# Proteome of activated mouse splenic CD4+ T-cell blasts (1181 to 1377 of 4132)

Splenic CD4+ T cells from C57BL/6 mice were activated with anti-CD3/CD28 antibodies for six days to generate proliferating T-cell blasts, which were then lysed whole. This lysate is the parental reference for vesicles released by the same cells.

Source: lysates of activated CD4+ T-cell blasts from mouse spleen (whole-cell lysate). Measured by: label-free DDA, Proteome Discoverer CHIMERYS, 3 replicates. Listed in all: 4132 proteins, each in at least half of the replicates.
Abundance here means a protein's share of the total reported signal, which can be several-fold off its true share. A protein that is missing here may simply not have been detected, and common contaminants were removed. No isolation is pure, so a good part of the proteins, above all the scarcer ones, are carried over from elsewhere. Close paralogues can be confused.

Ddx47 (Probable ATP-dependent RNA helicase DDX47): 82 ppm; Edc4 (Enhancer of mRNA-decapping protein 4): 82 ppm; Wipf1 (WAS/WASL-interacting protein family member 1): 82 ppm; Idh3g (Isocitrate dehydrogenase [NAD] subunit gamma 1, mitochondrial): 82 ppm; Capns1 (Calpain small subunit 1): 82 ppm; Smarcc2 (SWI/SNF complex subunit SMARCC2): 81 ppm; Rps27l (Small ribosomal subunit protein eS27-like): 81 ppm; Mapk14 (Mitogen-activated protein kinase 14): 81 ppm; Snx1 (Sorting nexin-1): 81 ppm; Gnai3 (Guanine nucleotide-binding protein G(i) subunit alpha-3): 81 ppm; Cmpk1 (UMP-CMP kinase): 81 ppm; Aifm1 (Apoptosis-inducing factor 1, mitochondrial): 81 ppm; Tbl2 (Transducin beta-like protein 2): 81 ppm; Oxsr1 (Serine/threonine-protein kinase OSR1): 81 ppm; Dimt1 (Dimethyladenosine transferase): 80 ppm; Rasgrp2 (RAS guanyl-releasing protein 2): 80 ppm; Larp7 (La-related protein 7): 80 ppm; Cep55 (Centrosomal protein of 55 kDa): 80 ppm; Ewsr1 (RNA-binding protein EWS): 80 ppm; Galnt7 (N-acetylgalactosaminyltransferase 7): 80 ppm.
Crmp1 (Dihydropyrimidinase-related protein 1): 79 ppm; Hm13 (Signal peptide peptidase): 79 ppm; Arl6ip5 (PRA1 family protein 3): 79 ppm; Ppp5c (Serine/threonine-protein phosphatase 5): 79 ppm; Gnpda1 (Glucosamine-6-phosphate deaminase 1): 79 ppm; Akr1c13 (Aldo-keto reductase family 1 member C13): 79 ppm; Mdp1 (Magnesium-dependent phosphatase 1): 79 ppm; Slfn2 (Schlafen family member 2): 79 ppm; Prim1 (DNA primase small subunit): 79 ppm; Vbp1 (Prefoldin subunit 3): 79 ppm; Sec63 (Translocation protein SEC63 homolog): 79 ppm; Prpf31 (U4/U6 small nuclear ribonucleoprotein Prp31): 79 ppm; Prkcsh (Glucosidase 2 subunit beta): 78 ppm; Gmfb (Glia maturation factor beta): 78 ppm; Tmed5 (Transmembrane emp24 domain-containing protein 5): 78 ppm; Bsg (Basigin): 78 ppm; Dync1li1 (Cytoplasmic dynein 1 light intermediate chain 1): 78 ppm; Fkbp1a (Peptidyl-prolyl cis-trans isomerase FKBP1A): 78 ppm; Cbfb (Core-binding factor subunit beta): 77 ppm; Cul1 (Cullin-1): 77 ppm.
Slc2a1 (Solute carrier family 2, facilitated glucose transporter member 1): 77 ppm; Cd48 (CD48 antigen): 77 ppm; Cops2 (COP9 signalosome complex subunit 2): 77 ppm; Seh1l (Nucleoporin SEH1): 77 ppm; Pycard (Apoptosis-associated speck-like protein containing a CARD): 77 ppm; Incenp (Inner centromere protein): 77 ppm; Clint1 (Clathrin interactor 1): 76 ppm; Ttll12 (Tubulin--tyrosine ligase-like protein 12): 76 ppm; Vps36 (Vacuolar protein-sorting-associated protein 36): 76 ppm; Tes (Testin): 76 ppm; Nomo1 (BOS complex subunit NOMO1): 76 ppm; Dnmt3a (DNA (cytosine-5)-methyltransferase 3A): 76 ppm; Ostf1 (Osteoclast-stimulating factor 1): 76 ppm; Sec22b (Vesicle-trafficking protein SEC22b): 76 ppm; Nol6 (Nucleolar protein 6): 76 ppm; Lypla2 (Acyl-protein thioesterase 2): 76 ppm; Nsd1 (Histone-lysine N-methyltransferase, H3 lysine-36 specific): 75 ppm; Mtdh (Protein LYRIC): 75 ppm; Arid1a (AT-rich interactive domain-containing protein 1A): 75 ppm; Atp6v1b2 (V-type proton ATPase subunit B, brain isoform): 75 ppm.
Sipa1l3 (Signal-induced proliferation-associated 1-like protein 3): 75 ppm; Memo1 (Protein MEMO1): 74 ppm; Tpd52l2 (Tumor protein D54): 74 ppm; Man2a1 (Alpha-mannosidase 2): 74 ppm; Dffa (DNA fragmentation factor subunit alpha): 74 ppm; Arf5 (ADP-ribosylation factor 5): 74 ppm; Polr2e (DNA-directed RNA polymerases I, II, and III subunit RPABC1): 74 ppm; Ddt (D-dopachrome decarboxylase): 74 ppm; Fkbp8 (Peptidyl-prolyl cis-trans isomerase FKBP8): 74 ppm; Cdc23 (Cell division cycle protein 23 homolog): 74 ppm; Manf (Mesencephalic astrocyte-derived neurotrophic factor): 74 ppm; S100a13 (Protein S100-A13): 73 ppm; Snx6 (Sorting nexin-6): 73 ppm; Exosc2 (Exosome complex component RRP4): 73 ppm; Rnps1 (RNA-binding protein with serine-rich domain 1): 73 ppm; Tbcd (Tubulin-specific chaperone D): 73 ppm; Slc1a5 (Neutral amino acid transporter B(0)): 73 ppm; Ftsj3 (pre-rRNA 2'-O-ribose RNA methyltransferase FTSJ3): 73 ppm; Slc44a2 (Choline transporter-like protein 2): 73 ppm; Sart1 (U4/U6.U5 tri-snRNP-associated protein 1): 73 ppm.
Jak1 (Tyrosine-protein kinase JAK1): 73 ppm; Xpo7 (Exportin-7): 72 ppm; Acads (Short-chain specific acyl-CoA dehydrogenase, mitochondrial): 72 ppm; Hmox2 (Heme oxygenase 2): 72 ppm; Rbm28 (RNA-binding protein 28): 72 ppm; Emg1 (Ribosomal RNA small subunit methyltransferase NEP1): 72 ppm; Sf3a2 (Splicing factor 3A subunit 2): 72 ppm; Cbr1 (Carbonyl reductase [NADPH] 1): 72 ppm; Rfc1 (Replication factor C subunit 1): 72 ppm; Eef1akmt2 (EEF1A lysine methyltransferase 2): 72 ppm; Ppp6c (Serine/threonine-protein phosphatase 6 catalytic subunit): 72 ppm; Xpnpep1 (Xaa-Pro aminopeptidase 1): 72 ppm; Coro2a (Coronin-2A): 71 ppm; Rprd1b (Regulation of nuclear pre-mRNA domain-containing protein 1B): 71 ppm; Pbdc1 (Protein PBDC1): 71 ppm; Sf3b6 (Splicing factor 3B subunit 6): 71 ppm; Psmg1 (Proteasome assembly chaperone 1): 71 ppm; Cox6c (Cytochrome c oxidase subunit 6C): 71 ppm; Tyms (Thymidylate synthase): 71 ppm; Glipr2 (Golgi-associated plant pathogenesis-related protein 1): 71 ppm.
Nudt5 (ADP-sugar pyrophosphatase): 71 ppm; Cd3e (T-cell surface glycoprotein CD3 epsilon chain): 71 ppm; Crocc (Rootletin): 71 ppm; Pola1 (DNA polymerase alpha catalytic subunit): 71 ppm; Myo1c (Unconventional myosin-Ic): 71 ppm; Gfpt1 (Glutamine--fructose-6-phosphate aminotransferase [isomerizing] 1): 71 ppm; Ahctf1 (Protein ELYS): 70 ppm; Cops6 (COP9 signalosome complex subunit 6): 70 ppm; Utp6 (U3 small nucleolar RNA-associated protein 6 homolog): 70 ppm; Ndufa10 (NADH dehydrogenase [ubiquinone] 1 alpha subcomplex subunit 10, mitochondrial): 70 ppm; Krr1 (KRR1 small subunit processome component homolog): 70 ppm; Dgka (Diacylglycerol kinase alpha): 70 ppm; Glo1 (Lactoylglutathione lyase): 70 ppm; Snrpe (Small nuclear ribonucleoprotein E): 70 ppm; Polr1a (DNA-directed RNA polymerase I subunit RPA1): 70 ppm; Hells (Lymphocyte-specific helicase): 70 ppm; Nt5c (5'(3')-deoxyribonucleotidase, cytosolic type): 70 ppm; Apbb1ip (Amyloid beta A4 precursor protein-binding family B member 1-interacting protein): 70 ppm; Rrs1 (Ribosome biogenesis regulatory protein homolog): 70 ppm; Aqr (RNA helicase aquarius): 70 ppm.
Hpcal1 (Hippocalcin-like protein 1): 69 ppm; Drg2 (Developmentally-regulated GTP-binding protein 2): 69 ppm; Mical1 ([F-actin]-monooxygenase MICAL1): 69 ppm; Rras2 (Ras-related protein R-Ras2): 69 ppm; Hectd1 (E3 ubiquitin-protein ligase HECTD1): 69 ppm; Endod1 (Endonuclease domain-containing 1 protein): 69 ppm; Pacsin2 (Protein kinase C and casein kinase substrate in neurons protein 2): 69 ppm; Sap18 (Histone deacetylase complex subunit SAP18): 69 ppm; Dhcr7 (7-dehydrocholesterol reductase): 69 ppm; Gps1 (COP9 signalosome complex subunit 1): 68 ppm; Parvg (Gamma-parvin): 68 ppm; Il2ra (Interleukin-2 receptor subunit alpha): 68 ppm; Npepl1 (Probable aminopeptidase NPEPL1): 68 ppm; Pgls (6-phosphogluconolactonase): 68 ppm; Ndufa9 (NADH dehydrogenase [ubiquinone] 1 alpha subcomplex subunit 9, mitochondrial): 68 ppm; Dtymk (Thymidylate kinase): 68 ppm; Pycr2 (Pyrroline-5-carboxylate reductase 2): 68 ppm; Sec13 (Protein SEC13 homolog): 68 ppm; Napg (Gamma-soluble NSF attachment protein): 67 ppm; Esyt2 (Extended synaptotagmin-2): 67 ppm.
Anxa1 (Annexin A1): 67 ppm; Wdr18 (WD repeat-containing protein 18): 67 ppm; Gm2a (Ganglioside GM2 activator): 67 ppm; Nptn (Neuroplastin): 67 ppm; Gfus (GDP-L-fucose synthase): 67 ppm; Mob1b (MOB kinase activator 1B): 67 ppm; Chmp1b1 (Charged multivesicular body protein 1B1): 67 ppm; Bud31 (Protein BUD31 homolog): 67 ppm; Safb (Scaffold attachment factor B1): 67 ppm; Bccip (BRCA2 and CDKN1A-interacting protein): 67 ppm; Trnt1 (CCA tRNA nucleotidyltransferase 1, mitochondrial): 67 ppm; Skic8 (Superkiller complex protein 8): 67 ppm; Pus7 (Pseudouridylate synthase 7 homolog): 67 ppm; Elac2 (Zinc phosphodiesterase ELAC protein 2): 67 ppm; Nhp2 (H/ACA ribonucleoprotein complex subunit 2): 66 ppm; Ubash3a (Ubiquitin-associated and SH3 domain-containing protein A): 66 ppm; Tomm34 (Mitochondrial import receptor subunit TOM34): 66 ppm; Smpd4 (Sphingomyelin phosphodiesterase 4): 66 ppm; Uqcrfs1 (Cytochrome b-c1 complex subunit Rieske, mitochondrial): 66 ppm; Uba3 (NEDD8-activating enzyme E1 catalytic subunit): 66 ppm.
Prrc2c (Protein PRRC2C): 65 ppm; Dpp4 (Dipeptidyl peptidase 4): 65 ppm; Acat2 (Acetyl-CoA acetyltransferase, cytosolic): 65 ppm; Eefsec (Selenocysteine-specific elongation factor): 65 ppm; Elp1 (Elongator complex protein 1): 65 ppm; Kif15 (Kinesin-like protein KIF15): 65 ppm; Gtf2f2 (General transcription factor IIF subunit 2): 65 ppm; Arl8b (ADP-ribosylation factor-like protein 8B): 65 ppm; Snx12 (Sorting nexin-12): 65 ppm; Epb41l2 (Band 4.1-like protein 2): 65 ppm; Nvl (Nuclear valosin-containing protein-like): 65 ppm; Dnajb1 (DnaJ homolog subfamily B member 1): 64 ppm; Nup214 (Nuclear pore complex protein Nup214): 64 ppm; Pdcl3 (Phosducin-like protein 3): 64 ppm; Plp2 (Proteolipid protein 2): 64 ppm; Prpsap2 (Phosphoribosyl pyrophosphate synthase-associated protein 2): 64 ppm; Wdr82 (WD repeat-containing protein 82): 64 ppm; Pold2 (DNA polymerase delta subunit 2): 64 ppm; Sash3 (SAM and SH3 domain-containing protein 3): 64 ppm; Cpsf1 (Cleavage and polyadenylation specificity factor subunit 1): 64 ppm.
Gbp6 (Guanylate-binding protein 6): 64 ppm; Fxr1 (RNA-binding protein FXR1): 64 ppm; Gnl2 (Nucleolar GTP-binding protein 2): 64 ppm; Aldoc (Fructose-bisphosphate aldolase C): 64 ppm; Ubr5 (E3 ubiquitin-protein ligase UBR5): 64 ppm; Gpx1 (Glutathione peroxidase 1): 63 ppm; Atp5mg (ATP synthase F(0) complex subunit g, mitochondrial): 63 ppm; Sin3a (Paired amphipathic helix protein Sin3a): 63 ppm; Tbca (Tubulin-specific chaperone A): 63 ppm; Ap1g2 (AP-1 complex subunit gamma-like 2): 63 ppm; Lgals3 (Galectin-3): 63 ppm; Sumo1 (Small ubiquitin-related modifier 1): 63 ppm; Hspbp1 (Hsp70-binding protein 1): 63 ppm; Picalm (Phosphatidylinositol-binding clathrin assembly protein): 63 ppm; Ugp2 (UTP--glucose-1-phosphate uridylyltransferase): 63 ppm; Ctnnbl1 (Beta-catenin-like protein 1): 63 ppm; Gcat (2-amino-3-ketobutyrate coenzyme A ligase, mitochondrial): 63 ppm.